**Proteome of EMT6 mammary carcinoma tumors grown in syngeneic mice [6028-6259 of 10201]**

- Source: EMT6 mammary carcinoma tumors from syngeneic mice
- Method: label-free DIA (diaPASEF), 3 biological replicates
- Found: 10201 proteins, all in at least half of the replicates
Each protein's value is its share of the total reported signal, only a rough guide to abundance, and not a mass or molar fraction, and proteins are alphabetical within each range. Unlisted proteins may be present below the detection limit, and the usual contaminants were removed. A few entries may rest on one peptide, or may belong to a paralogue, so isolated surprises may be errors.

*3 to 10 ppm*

| gene name | accession | protein name |
| --- | --- | --- |
| A1bg | Q19LI2 | Alpha-1B-glycoprotein |
| Aar2 | Q9D2V5 | Protein AAR2 homolog |
| Ace | P09470 | Angiotensin-converting enzyme |
| Adck5 | Q80V03 | Uncharacterized aarF domain-containing protein kinase 5 |
| Adcy5 | P84309 | Adenylate cyclase type 5 |
| Aldh1a7 | O35945 | Aldehyde dehydrogenase, cytosolic 1 |
| Alox8 | O35936 | Polyunsaturated fatty acid lipoxygenase ALOX8 |
| Als2 | Q920R0 | Alsin |
| Antkmt | Q501J2 | Adenine nucleotide translocase lysine N-methyltransferase |
| Aplf | Q9D842 | Aprataxin and PNK-like factor |
| Arap3 | Q8R5G7 | Arf-GAP with Rho-GAP domain, ANK repeat and PH domain-containing protein 3 |
| Arb2a | Q3TNH5 | Cotranscriptional regulator ARB2A |
| Arhgap22 | Q8BL80 | Rho GTPase-activating protein 22 |
| Arhgap35 | Q91YM2 | Rho GTPase-activating protein 35 |
| Arhgef28 | P97433 | Rho guanine nucleotide exchange factor 28 |
| Aspm | Q8CJ27 | Abnormal spindle-like microcephaly-associated protein homolog |
| Atf7ip | Q7TT18 | Activating transcription factor 7-interacting protein 1 |
| Atg12 | Q9CQY1 | Ubiquitin-like protein ATG12 |
| B3galt6 | Q91Z92 | Beta-1,3-galactosyltransferase 6 |
| Bltp2 | Q5SYL3 | Bridge-like lipid transfer protein family member 2 |
| Cacna1a | P97445 | Voltage-dependent P/Q-type calcium channel subunit alpha-1A |
| Calhm2 | Q8VEC4 | Calcium homeostasis modulator protein 2 |
| Camsap1 | A2AHC3 | Calmodulin-regulated spectrin-associated protein 1 |
| Capn7 | Q9R1S8 | Calpain-7 |
| Carmil1 | Q6EDY6 | F-actin-uncapping protein LRRC16A |
| Castor1 | Q9CWQ8 | Cytosolic arginine sensor for mTORC1 subunit 1 |
| Ccdc91 | Q9D8L5 | Coiled-coil domain-containing protein 91 |
| Ccnb1 | P24860 | G2/mitotic-specific cyclin-B1 |
| Ccr2 | P51683 | C-C chemokine receptor type 2 |
| Cd300ld3 | Q6SJQ5 | CMRF35-like molecule 3 |
| Cd34 | Q64314 | Hematopoietic progenitor cell antigen CD34 |
| Cdk18 | Q04899 | Cyclin-dependent kinase 18 |
| Cdkn2a | P51480 | Cyclin-dependent kinase inhibitor 2A |
| Ces2e | Q8BK48 | Pyrethroid hydrolase Ces2e |
| Cetn1 | P41209 | Centrin-1 |
| Cfap36 | Q8C6E0 | Cilia- and flagella-associated protein 36 |
| Chd1 | P40201 | Chromodomain-helicase-DNA-binding protein 1 |
| Chic2 | Q9D9G3 | Cysteine-rich hydrophobic domain-containing protein 2 |
| Clec2i | Q9WVF9 | C-type lectin domain family 2 member I |
| Cobll1 | Q3UMF0 | Cordon-bleu protein-like 1 |
| Coq3 | Q8BMS4 | Ubiquinone biosynthesis O-methyltransferase, mitochondrial |
| Crot | Q9DC50 | Peroxisomal carnitine O-octanoyltransferase |
| Ctbs | Q8R242 | Di-N-acetylchitobiase |
| Cxcr2 | P35343 | C-X-C chemokine receptor type 2 |
| Cyb561d2 | Q9WUE3 | Transmembrane reductase CYB561D2 |
| Dalrd3 | Q6PJN8 | DALR anticodon-binding domain-containing protein 3 |
| Dennd4b | Q3U1Y4 | DENN domain-containing protein 4B |
| Dipk1a | Q9D6I7 | Divergent protein kinase domain 1A |
| Dlgap5 | Q8K4R9 | Disks large-associated protein 5 |
| Dnajc15 | Q78YY6 | DnaJ homolog subfamily C member 15 |
| Dtd2 | Q8BHA3 | D-aminoacyl-tRNA deacylase 2 |
| Dusp22 | Q99N11 | Dual specificity protein phosphatase 22 |
| Ears2 | Q9CXJ1 | Nondiscriminating glutamyl-tRNA synthetase EARS2, mitochondrial |
| Ebag9 | Q9D0V7 | Receptor-binding cancer antigen expressed on SiSo cells |
| Edil3 | O35474 | EGF-like repeat and discoidin I-like domain-containing protein 3 |
| Ehhadh | Q9DBM2 | Peroxisomal bifunctional enzyme |
| Elovl1 | Q9JLJ5 | Very long chain fatty acid elongase 1 |
| Engase | Q8BX80 | Cytosolic endo-beta-N-acetylglucosaminidase |
| Epg5 | Q80TA9 | Ectopic P granules protein 5 homolog |
| Exd2 | Q8VEG4 | Exonuclease 3'-5' domain-containing protein 2 |
| F13b | Q07968 | Coagulation factor XIII B chain |
| F9 | P16294 | Coagulation factor IX |
| Fabp9 | O08716 | Fatty acid-binding protein 9 |
| Fahd2a | Q3TC72 | Oxaloacetate tautomerase Fahd2a, mitochondrial |
| Fam107b | Q3TGF2 | Protein FAM107B |
| Fam136a | Q9CR98 | Protein FAM136A |
| Fbxl8 | Q8CIG9 | F-box/LRR-repeat protein 8 |
| Fbxo3 | Q9DC63 | F-box only protein 3 |
| Foxred1 | Q3TQB2 | FAD-dependent oxidoreductase domain-containing protein 1 |
| Fras1 | Q80T14 | Extracellular matrix organizing protein FRAS1 |
| Fyco1 | Q8VDC1 | FYVE and coiled-coil domain-containing protein 1 |
| Fyn | P39688 | Tyrosine-protein kinase Fyn |
| Gba2 | Q69ZF3 | Non-lysosomal glucosylceramidase |
| Gcnt1 | Q09324 | Beta-1,3-galactosyl-O-glycosyl-glycoprotein beta-1,6-N-acetylglucosaminyltransferase |
| Gem | P55041 | GTP-binding protein GEM |
| Ggta1 | P23336 | N-acetyllactosaminide alpha-1,3-galactosyltransferase |
| Gimap9 | G3X987 | GTPase IMAP family member 9 |
| Gins1 | Q9CZ15 | DNA replication complex GINS protein PSF1 |
| Gnptab | Q69ZN6 | N-acetylglucosamine-1-phosphotransferase subunits alpha/beta |
| Golga1 | Q9CW79 | Golgin subfamily A member 1 |
| Gstp2 | P46425 | Glutathione S-transferase P 2 |
| Gtf2h2 | Q9JIB4 | General transcription factor IIH subunit 2 |
| Gzma | P11032 | Granzyme A |
| Hs3st2 | Q673U1 | Heparan sulfate glucosamine 3-O-sulfotransferase 2 |
| Hsf1 | P38532 | Heat shock factor protein 1 |
| Hus1 | Q8BQY8 | Checkpoint protein HUS1 |
| Ighv3-6 | P18531 | Ig heavy chain V region 3-6 |
| Igkv9-120 | P01639 | Immunoglobulin kappa chain variable 9-120 |
| Il33 | Q8BVZ5 | Interleukin-33 |
| Inhbb | Q04999 | Inhibin beta B chain |
| Inpp5b | Q8K337 | Type II inositol 1,4,5-trisphosphate 5-phosphatase |
| Ints12 | Q9D168 | Integrator complex subunit 12 |
| Islr | Q6GU68 | Immunoglobulin superfamily containing leucine-rich repeat protein |
| Itgax | Q9QXH4 | Integrin alpha-X |
| Itm2c | Q91VK4 | Integral membrane protein 2C |
| Kalrn | A2CG49 | Kalirin |
| Katnb1 | Q8BG40 | Katanin p80 WD40 repeat-containing subunit B1 |
| Kctd9 | Q80UN1 | BTB/POZ domain-containing protein KCTD9 |
| Klhdc8a | Q91XA8 | Kelch domain-containing protein 8A |
| Kxd1 | Q80XH1 | KxDL motif-containing protein 1 |
| Laptm4b | Q91XQ6 | Lysosomal-associated transmembrane protein 4B |
| Lrrc7 | Q80TE7 | Leucine-rich repeat-containing protein 7 |
| Lrrn4cl | Q3TYX2 | LRRN4 C-terminal-like protein |
| Macroh2a2 | Q8CCK0 | Core histone macro-H2A.2 |
| Map3k7 | Q62073 | Mitogen-activated protein kinase kinase kinase 7 |
| Mapk7 | Q9WVS8 | Mitogen-activated protein kinase 7 |
| Mapkapk3 | Q3UMW7 | MAP kinase-activated protein kinase 3 |
| Masp1 | P98064 | Mannan-binding lectin serine protease 1 |
| Mcpt4 | P21812 | Mast cell protease 4 |
| Med10 | Q9CXU0 | Mediator of RNA polymerase II transcription subunit 10 |
| Mef2a | Q60929 | Myocyte-specific enhancer factor 2A |
| Mest | Q07646 | Mesoderm-specific transcript protein |
| Mettl3 | Q8C3P7 | N(6)-adenosine-methyltransferase catalytic subunit METTL3 |
| Mfsd8 | Q8BH31 | Major facilitator superfamily domain-containing protein 8 |
| Mief1 | Q8BGV8 | Mitochondrial dynamics protein MID51 |
| Mmrn2 | A6H6E2 | Multimerin-2 |
| Mob2 | Q8VI63 | MOB kinase activator 2 |
| Morc2a | Q69ZX6 | ATPase MORC2A |
| Morf4l1 | P60762 | Mortality factor 4-like protein 1 |
| Mpp2 | Q9WV34 | MAGUK p55 subfamily member 2 |
| Mppe1 | Q80XL7 | Metallophosphoesterase 1 |
| Ms4a6b | Q99N09 | Membrane-spanning 4-domains subfamily A member 6B |
| Mtmr14 | Q8VEL2 | Phosphatidylinositol-3,5-bisphosphate 3-phosphatase MTMR14 |
| Mvk | Q9R008 | Mevalonate kinase |
| Myh8 | P13542 | Myosin-8 |
| Nfx1 | B1AY10 | Transcriptional repressor NF-X1 |
| Nmrk1 | Q91W63 | Nicotinamide riboside kinase 1 |
| Noa1 | Q9JJG9 | Nitric oxide-associated protein 1 |
| Nom1 | Q3UFM5 | Nucleolar MIF4G domain-containing protein 1 |
| Nos2 | P29477 | Nitric oxide synthase, inducible |
| Nphp1 | Q9QY53 | Nephrocystin-1 |
| Nrbf2 | Q8VCQ3 | Nuclear receptor-binding factor 2 |
| Nsun4 | Q9CZ57 | 5-cytosine rRNA methyltransferase NSUN4 |
| Nsun6 | Q7TS68 | tRNA (cytosine(72)-C(5))-methyltransferase NSUN6 |
| Ntpcr | Q9CQA9 | Cancer-related nucleoside-triphosphatase homolog |
| Ogfod1 | Q3U0K8 | Prolyl 3-hydroxylase OGFOD1 |
| Otud7b | B2RUR8 | OTU domain-containing protein 7B |
| P01662 | P01662 | Ig kappa chain V-III region ABPC 22/PC 9245 |
| P01843 | P01843 | Ig lambda-1 chain C region |
| Parp2 | O88554 | Poly [ADP-ribose] polymerase 2 |
| Pdf | S4R2K0 | Peptide deformylase, mitochondrial |
| Pdgfc | Q8CI19 | Platelet-derived growth factor C |
| Pdlim4 | P70271 | PDZ and LIM domain protein 4 |
| Pex11g | Q6P6M5 | Peroxisomal membrane protein 11C |
| Pgm2l1 | Q8CAA7 | Glucose 1,6-bisphosphate synthase |
| Phrf1 | A6H619 | PHD and RING finger domain-containing protein 1 |
| Pik3r6 | Q3U6Q4 | Phosphoinositide 3-kinase regulatory subunit 6 |
| Plekhf2 | Q91WB4 | Pleckstrin homology domain-containing family F member 2 |
| Ppcdc | Q8BZB2 | Phosphopantothenoylcysteine decarboxylase |
| Ppm1f | Q8CGA0 | Protein phosphatase 1F |
| Prag1 | Q571I4 | Inactive tyrosine-protein kinase PRAG1 |
| Prorsd1 | Q9D820 | Prolyl-tRNA synthetase associated domain-containing protein 1 |
| Psmg3 | Q9CZH3 | Proteasome assembly chaperone 3 |
| Ptcd2 | Q8R3K3 | Pentatricopeptide repeat-containing protein 2, mitochondrial |
| Raet1c | O08604 | Retinoic acid early-inducible protein 1-gamma |
| Rbl1 | Q64701 | Retinoblastoma-like protein 1 |
| Rbmx2 | Q8R0F5 | RNA-binding motif protein, X-linked 2 |
| Rbpms | Q9WVB0 | RNA-binding protein with multiple splicing |
| Rcc1l | Q9CYF5 | RCC1-like G exchanging factor-like protein |
| Reep1 | Q8BGH4 | Receptor expression-enhancing protein 1 |
| Rnaseh2a | Q9CWY8 | Ribonuclease H2 subunit A |
| Rnaset2a/Rnaset2b | C0HKG5 | Ribonuclease T2-A |
| Rnf145 | Q5SWK7 | RING finger protein 145 |
| Rnf214 | Q8BFU3 | RING finger protein 214 |
| S100a1 | P56565 | Protein S100-A1 |
| Samd4a | Q8CBY1 | Protein Smaug homolog 1 |
| Sdsl | Q8R238 | Serine dehydratase-like |
| Sema4c | Q64151 | Semaphorin-4C |
| Serpinb2 | P12388 | Plasminogen activator inhibitor 2, macrophage |
| Sfswap | Q3USH5 | Splicing factor, suppressor of white-apricot homolog |
| Sh3pxd2a | O89032 | SH3 and PX domain-containing protein 2A |
| Shkbp1 | Q6P7W2 | SH3KBP1-binding protein 1 |
| Sin3b | Q62141 | Paired amphipathic helix protein Sin3b |
| Sipa1l2 | Q80TE4 | Signal-induced proliferation-associated 1-like protein 2 |
| Slain2 | Q8CI08 | SLAIN motif-containing protein 2 |
| Slc25a16 | Q8C0K5 | Solute carrier family 25 member 16 |
| Slc25a31 | Q3V132 | ADP/ATP translocase 4 |
| Slc35b3 | Q922Q5 | Adenosine 3'-phospho 5'-phosphosulfate transporter 2 |
| Smap1 | Q91VZ6 | Stromal membrane-associated protein 1 |
| Smg6 | P61406 | Telomerase-binding protein EST1A |
| Smg9 | Q9DB90 | Nonsense-mediated mRNA decay factor SMG9 |
| Smim12 | Q78RX3 | Small integral membrane protein 12 |
| Smim8 | Q9CQQ0 | Small integral membrane protein 8 |
| Snupn | Q80W37 | Snurportin-1 |
| Sorl1 | O88307 | Sortilin-related receptor |
| Spc24 | Q9D083 | Kinetochore protein Spc24 |
| Spn | P15702 | Leukosialin |
| Spns1 | Q8R0G7 | Protein spinster homolog 1 |
| Srebf1 | Q9WTN3 | Sterol regulatory element-binding protein 1 |
| Stk11 | Q9WTK7 | Serine/threonine-protein kinase STK11 |
| Stx17 | Q9D0I4 | Syntaxin-17 |
| Syngr1 | O55100 | Synaptogyrin-1 |
| Tbc1d24 | Q3UUG6 | TBC1 domain family member 24 |
| Tcf25 | Q8R3L2 | Ribosome quality control complex subunit TCF25 |
| Tdp1 | Q8BJ37 | Tyrosyl-DNA phosphodiesterase 1 |
| Tdrd7 | Q8K1H1 | Tudor domain-containing protein 7 |
| Tefm | Q5SSK3 | Transcription elongation factor, mitochondrial |
| Ten1 | Q9D7K2 | CST complex subunit TEN1 |
| Tfap2a | P34056 | Transcription factor AP-2-alpha |
| Tfcp2 | Q9ERA0 | Alpha-globin transcription factor CP2 |
| Thap12 | Q9CUX1 | 52 kDa repressor of the inhibitor of the protein kinase |
| Tia1 | P52912 | Cytotoxic granule associated RNA binding protein TIA1 |
| Timp3 | P39876 | Metalloproteinase inhibitor 3 |
| Tk2 | Q9R088 | Thymidine kinase 2, mitochondrial |
| Tm6sf1 | P58749 | Transmembrane 6 superfamily member 1 |
| Tmem128 | Q9CZB9 | Transmembrane protein 128 |
| Tmem201 | A2A8U2 | Transmembrane protein 201 |
| Tomm40l | Q9CZR3 | Mitochondrial import receptor subunit TOM40B |
| Tox4 | Q8BU11 | TOX high mobility group box family member 4 |
| Traf6 | P70196 | TNF receptor-associated factor 6 |
| Treml1 | Q8K558 | Trem-like transcript 1 protein |
| Trub1 | Q8C0D0 | Pseudouridylate synthase TRUB1 |
| Tsnax | Q9QZE7 | Translin-associated protein X |
| Tspan8 | Q8R3G9 | Tetraspanin-8 |
| Tssc4 | Q9JHE7 | U5 small nuclear ribonucleoprotein TSSC4 |
| Ttc12 | Q8BW49 | Tetratricopeptide repeat protein 12 |
| Ttc17 | E9PVB5 | Tetratricopeptide repeat protein 17 |
| Tubgcp6 | G5E8P0 | Gamma-tubulin complex component 6 |
| Tut4 | B2RX14 | Terminal uridylyltransferase 4 |
| Txndc11 | Q8K2W3 | Thioredoxin domain-containing protein 11 |
| Ubr7 | Q8BU04 | Putative E3 ubiquitin-protein ligase UBR7 |
| Urm1 | Q9D2P4 | Ubiquitin-related modifier 1 |
| Usf1 | Q61069 | Upstream stimulatory factor 1 |
| Usp3 | Q91W36 | Ubiquitin carboxyl-terminal hydrolase 3 |
| Utp14a | Q640M1 | U3 small nucleolar RNA-associated protein 14 homolog A |
| Vps72 | Q62481 | Vacuolar protein sorting-associated protein 72 homolog |
| Vsnl1/Hpcal4 | P62761 | Visinin-like protein 1 |
| Wdr13 | Q91V09 | WD repeat-containing protein 13 |
| Zcchc2 | Q69ZB8 | Zinc finger CCHC domain-containing protein 2 |
| Zdhhc4 | Q9D6H5 | Palmitoyltransferase ZDHHC4 |
| Zmat2 | Q9CPW7 | Zinc finger matrin-type protein 2 |
| Zranb2 | Q9R020 | Zinc finger Ran-binding domain-containing protein 2 |